**Dmel\CG43060 (Uncharacterized protein, isoform A), Drosophila melanogaster**

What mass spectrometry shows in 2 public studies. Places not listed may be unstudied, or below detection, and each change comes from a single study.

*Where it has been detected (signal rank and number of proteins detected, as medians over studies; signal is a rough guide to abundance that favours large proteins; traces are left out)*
• prepupa	rank 3300 of 6900 (1 study)

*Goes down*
• POLγ exonuclease-deficient mtDNA mutator vs tamas wild-type control, in fat body of third instar Drosophila melanogaster larvae: 7.6× (n=4)
• POLγ exonuclease-deficient mtDNA mutator vs tamas wild-type control, in whole third instar Drosophila melanogaster larvae: 5.5× (n=4)
• Lsp2 knockdown vs control, in Drosophila melanogaster prepupae: 2.5× (n=6)